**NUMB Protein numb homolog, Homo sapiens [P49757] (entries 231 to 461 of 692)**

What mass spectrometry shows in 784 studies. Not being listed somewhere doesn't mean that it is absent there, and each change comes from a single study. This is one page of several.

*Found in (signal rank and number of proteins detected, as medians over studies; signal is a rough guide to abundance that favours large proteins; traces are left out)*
- SH-SY5Y cells: no. 3100 of 8400 (9 studies, middle half 3000 to 3400)
- THP-1 cells: no. 2400 of 5200 (12 studies, middle half 2000 to 3200)
- HMEC-1 cells: no. 1900 of 3300 (1 study)
- T47D cells: no. 2600 of 5900 (3 studies, 2400 to 2600)
- jejunal mucosa: no. 2700 of 6400 (1 study)
- NCI-H2030 cells: no. 2500 of 5600 (2 studies, 2200 to 2900)
- Caco-2 cells: no. 2400 of 5200 (5 studies, 1800 to 3400)
- MM6 cells: no. 2600 of 5900 (1 study)
- SK-MEL-147 cells: no. 3000 of 8000 (1 study)
- renal proximal tubular epithelial cells: no. 2900 of 7500 (1 study)
- renal proximal tubular epithelial cells (Homo sapiens with BK polyomavirus): no. 2900 of 7500 (1 study)
- esophagus: no. 2600 of 5800 (3 studies, 720 to 2600)
- SUM159PT cells: no. 2600 of 6000 (4 studies, 1600 to 2900)
- CD34+ hematopoietic stem/progenitor cells: no. 2800 of 7000 (1 study)
- Mono-Mac-6 cells: no. 2600 of 6000 (1 study)
- patient-derived glioblastoma cells: no. 2200 of 4100 (1 study)
- HFF-1 cells (Homo sapiens with Human betaherpesvirus 5): no. 2400 of 5100 (1 study)
- naive pluripotent stem cells: no. 2200 of 4300 (1 study)
- mobilized peripheral blood CD34+ cells: no. 3100 of 8300 (1 study)
- keratinocytes: no. 2200 of 4100 (4 studies, 1500 to 2400)
- iPSC-derived myoblasts: no. 2600 of 5700 (1 study)
- PEO1 cells: no. 2700 of 6300 (1 study)
- olfactory neuroepithelial cells: no. 1900 of 2900 (1 study)
- A549 cells (Homo sapiens with Severe acute respiratory syndrome coronavirus 2): no. 2300 of 4500 (3 studies, 1800 to 2400)
- UM-UC-3 cells: no. 2500 of 5200 (1 study)
- BT-549 cells: no. 2600 of 5900 (4 studies, 2300 to 3300)
- HMC3 cells: no. 3100 of 8100 (2 studies, 3000 to 3200)
- entorhinal cortex: no. 2400 of 4800 (1 study)
- MOLM-13 cells: no. 2600 of 5800 (3 studies, 2000 to 2700)
- lentoid bodies: no. 3200 of 8700 (1 study)
- AML cells: no. 2800 of 6600 (1 study)
- PNT1A cells: no. 2500 of 5300 (1 study)
- proximal tubular epithelial cells: no. 2800 of 6400 (1 study)
- tumor: no. 2800 of 6200 (1 study)
- OE33 cells: no. 2600 of 5500 (1 study)
- leukemic stem/progenitor cells: no. 3100 of 7800 (1 study)
- temporal lobe: no. 2200 of 3800 (1 study)
- Hs 578T cells: no. 2600 of 5600 (2 studies, 1900 to 3300)
- cerebral organoids: no. 2900 of 6800 (4 studies, 2400 to 4100)
- H441 cells: no. 3100 of 7700 (2 studies, 2300 to 3900)
- H460 cells: no. 2900 of 6500 (1 study)
- NCI-H23 cells: no. 2800 of 6100 (2 studies, 2300 to 3200)
- OCI-AML2 cells: no. 2600 of 5200 (2 studies, 2400 to 2700)
- HT-1080 cells: no. 2900 of 6600 (4 studies, 1700 to 3600)
- EGI-1 cells: no. 2700 of 5800 (1 study)
- TT cells: no. 3200 of 8100 (1 study)
- SF188 cells: no. 1900 of 2800 (1 study)
- NALM-6 cells: no. 3200 of 8100 (1 study)
- brain: no. 2600 of 5100 (2 studies, 1600 to 3600)
- C3A cells: no. 2100 of 3400 (1 study)
- 1BR3-hTERT cells: no. 3100 of 7400 (1 study)
- prostate cancer cells: no. 3300 of 8400 (2 studies, 2600 to 4000)
- HCCLM3 cells: no. 2800 of 5800 (1 study)
- embryonic stem cells: no. 3100 of 7200 (5 studies, 2100 to 4500)
- Ramos cells: no. 2900 of 6600 (3 studies, 2800 to 4100)
- iPSC-derived endothelial cells: no. 3000 of 6700 (1 study)
- liver spheroids: no. 2800 of 5900 (1 study)
- A1847 cells: no. 2400 of 4400 (1 study)
- RPE1 cells: no. 2600 of 5100 (2 studies, 2100 to 3200)
- HUVEC-CS cells: no. 2800 of 5900 (1 study)
- LGG275 astrocytoma cells: no. 2700 of 5300 (1 study)
- circulating osteoprogenitor cells: no. 2000 of 2900 (1 study)
- OECM-1 cells: no. 3000 of 6700 (1 study)
- HaCaT cells: no. 2800 of 5800 (5 studies, 1400 to 3100)
- brainstem: no. 2300 of 4000 (1 study)
- MOLT-4 cells: no. 2900 of 6100 (1 study)
- OVCAR-3 cells: no. 3400 of 8700 (2 studies, 3300 to 3600)
- NIH:OVCAR-3 cells: no. 2600 of 4900 (1 study)
- white matter: no. 3100 of 6900 (1 study)
- N/TERT keratinocytes: no. 2500 of 4700 (1 study)
- ES-2 cells: no. 2600 of 4800 (1 study)
- iPSC-derived retinal pigment epithelium: no. 3200 of 7600 (1 study)
- BeWo b30 cells: no. 2400 of 4000 (1 study)
- iPSC-derived midbrain dopaminergic neurons: no. 3100 of 6800 (2 studies)
- HEK293 cells: no. 3200 of 7100 (27 studies, middle half 2800 to 3800)
- pheochromocytoma cells: no. 2300 of 3600 (1 study)
- HFFF2 cells: no. 3100 of 6700 (1 study)
- cartilage chondrocytes: no. 2100 of 3100 (1 study)
- HPNE cells: no. 2600 of 4900 (1 study)
- SK-N-BE(2)-C cells: no. 2600 of 4700 (1 study)
- cerebellum: no. 2300 of 3800 (2 studies, 2200 to 2400)
- colorectal tumor: no. 3400 of 8000 (2 studies, 3000 to 3800)
- skin organoid epidermis: no. 3200 of 7100 (1 study)
- HGEK-16 gingival keratinocytes: no. 2100 of 3100 (1 study)
- HEK293T cells: no. 3000 of 6300 (25 studies, middle half 2500 to 3300)
- HepG2 cells: no. 3100 of 6700 (17 studies, middle half 2800 to 3300)
- DAOY cells: no. 2900 of 5900 (2 studies, 2600 to 3300)
- liver metastasis: no. 3200 of 7000 (1 study)
- SK-HEP-1 cells: no. 2300 of 3600 (1 study)
- prefrontal cortex: no. 3500 of 8500 (1 study)
- H9 embryonic stem cells: no. 2600 of 4600 (1 study)
- HGEK-16 gingival keratinocytes (Homo sapiens with Aggregatibacter aphrophilus with Aggregatibacter actinomycetemcomitans): no. 2200 of 3300 (1 study)
- HGEK-16 gingival keratinocytes (Homo sapiens with Aggregatibacter aphrophilus): no. 2200 of 3300 (1 study)
- cerebral cortex: no. 2900 of 5500 (4 studies, 2500 to 3500)
- ovarian tumor: no. 3300 of 7300 (3 studies, 2800 to 3400)
- aortic valve: no. 2400 of 3800 (1 study)
- synovial membrane: no. 3200 of 7000 (1 study)
- low-density neutrophils: no. 2200 of 3200 (1 study)
- BT-474 cells: no. 3000 of 6100 (3 studies, 2800 to 3200)
- SIG-M5 cells: no. 3000 of 5800 (1 study)
- Hep3B2.1-7 cells: no. 3100 of 6600 (1 study)
- astrocytes: no. 2500 of 4000 (2 studies, 1600 to 3300)
- iPSC-derived microglia: no. 3200 of 6700 (2 studies, 2800 to 3600)
- honeycomb cyst airway: no. 2300 of 3500 (1 study)
- Tig120 fibroblasts: no. 2300 of 3500 (1 study)
- craniopharyngioma: no. 2800 of 5300 (1 study)
- Huh7 cells: no. 3400 of 7500 (8 studies, middle half 2800 to 3600)
- 1321N1 cells: no. 4100 of 11000 (1 study)
- HaCaT cells (Homo sapiens with Human alphaherpesvirus 1): no. 3000 of 5800 (1 study)
- coronary artery smooth muscle cells: no. 2400 of 3800 (1 study)
- hippocampus: no. 2700 of 4800 (3 studies, 2100 to 2800)
- embryoid bodies: no. 3300 of 7200 (1 study)
- 22Rv1 cells: no. 2800 of 5100 (5 studies, 2200 to 3800)
- DKFZ-BT40 cells: no. 3000 of 5600 (1 study)
- mature monocyte-derived dendritic cells: no. 2400 of 3800 (1 study)
- hippocampal graft (Homo sapiens with Mus musculus): no. 3400 of 7600 (1 study)
- SW1990 cells: no. 3300 of 7000 (1 study)
- ME-1 cells: no. 3000 of 5800 (1 study)
- AML blasts: no. 2800 of 5000 (1 study)
- intestinal epithelial cell monolayers: no. 2900 of 5500 (1 study)
- T cells: no. 2900 of 5400 (1 study)
- Panc-1 cells: no. 3300 of 6800 (4 studies, 2700 to 4200)
- NB4 cells: no. 3100 of 6000 (1 study)
- OV81.2 cells: no. 3400 of 7200 (1 study)
- QBI-293 cells: no. 3300 of 7000 (1 study)
- CaOV3 cells: no. 2800 of 5000 (1 study)
- urinary bladder: no. 2700 of 4600 (1 study)
- MD55A3 cells: no. 3500 of 7700 (1 study)
- HAP1 cells: no. 3400 of 7100 (9 studies, middle half 2800 to 4200)
- NCI-H660 cells: no. 3900 of 9500 (1 study)
- ileum: no. 2400 of 3500 (1 study)
- A549 cells (Homo sapiens with Human adenovirus C serotype 5): no. 3000 of 5600 (1 study)
- SW1463 cells: no. 3800 of 8600 (1 study)
- bronchoalveolar lavage fluid: no. 2700 of 4600 (1 study)
- kidney cortex: no. 3200 of 6200 (1 study)
- exocrine pancreas: no. 3100 of 5800 (2 studies, 2800 to 3400)
- RS4;11 cells: no. 3100 of 5800 (1 study)
- pancreatic neuroendocrine neoplasm: no. 3400 of 7000 (1 study)
- tumor pericytes: no. 3000 of 5600 (1 study)
- Kasumi-1 cells: no. 2900 of 5000 (2 studies, 2500 to 3300)
- SK-N-BE(2) cells (Homo sapiens with Human alphaherpesvirus 3): no. 3000 of 5600 (1 study)
- breast tumor: no. 2800 of 4700 (4 studies, 2200 to 3100)
- HEK293 Flp-In cells: no. 3800 of 8400 (1 study)
- mature monocyte-derived dendritic cells (Homo sapiens with human herpesvirus 2): no. 2500 of 3800 (1 study)
- SW620 cells: no. 3400 of 6800 (3 studies, 2900 to 3900)
- SET-2 cells: no. 3200 of 5900 (1 study)
- cultured cancer cells: no. 3800 of 8300 (1 study)
- EOL-1 cells: no. 3200 of 5900 (1 study)
- 293T cells: no. 3600 of 7600 (1 study)
- KBM-7 cells: no. 3600 of 7500 (1 study)
- ML-2 cells: no. 3200 of 5800 (1 study)
- pluripotent stem cells: no. 3100 of 5600 (1 study)
- memory T cells: no. 3100 of 5500 (1 study)
- peripheral blood mononuclear cells: no. 3300 of 6300 (3 studies, 3200 to 3400)
- Huh7 cells (Homo sapiens with Severe acute respiratory syndrome coronavirus 2): no. 3600 of 7600 (1 study)
- hepatocytes: no. 3000 of 5200 (2 studies, 2700 to 3400)
- LS174T cells: no. 3200 of 6000 (1 study)
- 293T cells (Homo sapiens with Severe acute respiratory syndrome coronavirus 2): no. 3700 of 7600 (1 study)
- induced neurons: no. 3700 of 7600 (3 studies, 2700 to 4400)
- melanoma: no. 3600 of 7400 (2 studies, 3600 to 3700)
- A2780 cells: no. 3600 of 7300 (3 studies, 3100 to 4200)
- CD4+CCR6+ T cells: no. 3000 of 5000 (1 study)
- RKO cells: no. 3500 of 7000 (5 studies, 2800 to 4200)
- stem cell-derived islets: no. 2900 of 4700 (1 study)
- MEG-01 cells: no. 3600 of 7300 (2 studies, 3400 to 3900)
- A673 cells: no. 3300 of 5900 (2 studies, 2900 to 3600)
- CuFi-5 cells: no. 2600 of 3700 (1 study)
- lymphoma cell lines: no. 4000 of 9100 (1 study)
- LNCaP cells: no. 3400 of 6400 (4 studies, 2400 to 4400)
- pancreas: no. 3400 of 6300 (2 studies, 2300 to 4500)
- monocyte-derived mature dendritic cells: no. 2600 of 3900 (1 study)
- naive T cells: no. 3100 of 5400 (1 study)
- choroid plexus organoids: no. 3400 of 6300 (1 study)
- bile duct: no. 2900 of 4600 (1 study)
- U-937 cells: no. 3400 of 6400 (3 studies, 2300 to 4000)
- OCI-AML5 cells: no. 3300 of 5900 (1 study)
- monocyte-derived mature dendritic cells (Homo sapiens with Human alphaherpesvirus 2): no. 2700 of 3900 (1 study)
- HL-60 cells: no. 2600 of 3800 (1 study)
- EBC-1 cells: no. 3600 of 7100 (1 study)
- colon: no. 2900 of 4400 (5 studies, 980 to 3000)
- NB1 cells: no. 3900 of 8300 (2 studies, 3600 to 4300)
- liver: no. 3100 of 5200 (10 studies, middle half 2900 to 3200)
- iPSC-derived neurons: no. 3800 of 7600 (2 studies, 3500 to 4000)
- head and neck squamous cell carcinoma tumor: no. 4100 of 9200 (1 study)
- GAMG cells: no. 3600 of 7000 (2 studies, 3500 to 3700)
- PL-21 cells: no. 3300 of 5700 (1 study)
- NBL-S cells: no. 2700 of 3900 (1 study)
- KURAMOCHI cells: no. 3100 of 5100 (1 study)
- IGROV1 cells: no. 3100 of 5200 (1 study)
- ovarian clear cell carcinoma cells: no. 3400 of 6100 (1 study)
- MEL202 R625G-DEG cells: no. 3900 of 7900 (1 study)
- lung tumor: no. 3300 of 5900 (2 studies, 2900 to 3700)
- right atrium: no. 3200 of 5200 (2 studies, 2800 to 3600)
- peripheral blood AML blasts: no. 3200 of 5500 (1 study)
- brain organoids (Homo sapiens with Oropouche virus): no. 3200 of 5200 (1 study)
- HSMM-C3 cells: no. 2800 of 4100 (1 study)
- colorectal cancer organoids: no. 3500 of 6300 (2 studies, 2600 to 4400)
- SNU-423 cells: no. 3600 of 6600 (1 study)
- RC-K8 cells: no. 3900 of 7800 (1 study)
- T-REx-293 cells: no. 4200 of 8900 (1 study)
- Jurkat cells: no. 3800 of 7500 (9 studies, middle half 3700 to 4000)
- telencephalic organoids: no. 3400 of 5900 (1 study)
- SK-MEL-2 cells: no. 3600 of 6600 (1 study)
- pericytes: no. 3600 of 6500 (1 study)
- dental pulp stem cells: no. 2900 of 4400 (1 study)
- HCT116 cells: no. 3800 of 7200 (13 studies, middle half 3600 to 4000)
- peripheral blood leukemia cells: no. 3300 of 5500 (1 study)
- HFFF2 cells (Homo sapiens with Human betaherpesvirus 5): no. 3700 of 6800 (1 study)
- kidney tubulointerstitium: no. 3700 of 6800 (1 study)
- NCI-H929 cells: no. 4200 of 8500 (1 study)
- U1 cells (Homo sapiens with Human immunodeficiency virus 1): no. 3600 of 6400 (1 study)
- breast: no. 3700 of 6600 (2 studies, 2800 to 4600)
- NT2-D1 cells: no. 3200 of 5000 (1 study)
- fibroblasts (Homo sapiens with human cytomegalovirus): no. 3700 of 6600 (1 study)
- heart: no. 3000 of 4400 (1 study)
- LM3 cells: no. 3300 of 5300 (1 study)
- skin: no. 3300 of 5200 (3 studies, 2100 to 3700)
- Ewing sarcoma cells: no. 3900 of 7300 (1 study)
- myocardium: no. 3600 of 6000 (1 study)
- iPSC-derived dopaminergic neurons: no. 4300 of 8800 (1 study)
- CD4+ T cells: no. 4100 of 7700 (2 studies, 3200 to 5000)
- astrocytes (Homo sapiens with Severe acute respiratory syndrome coronavirus 2): no. 3500 of 5600 (1 study)
- A375 cells: no. 4000 of 7400 (6 studies, 3200 to 4200)
- pancreatic islets: no. 3200 of 4700 (3 studies, 2200 to 4200)
- pericytes (Homo sapiens with Severe acute respiratory syndrome coronavirus 2): no. 3800 of 6500 (1 study)
- KG-1 cells: no. 3600 of 6000 (1 study)
- pericytes (Homo sapiens with Human immunodeficiency virus 1 with Severe acute respiratory syndrome coronavirus 2): no. 3800 of 6500 (1 study)
- Merkel cell carcinoma xenograft tumor (Homo sapiens with Mus musculus): no. 4900 of 11000 (1 study)
- jejunal enteroids: no. 3900 of 6700 (1 study)
- substantia nigra: no. 3400 of 5200 (1 study)
- cardiac organoids: no. 3800 of 6600 (1 study)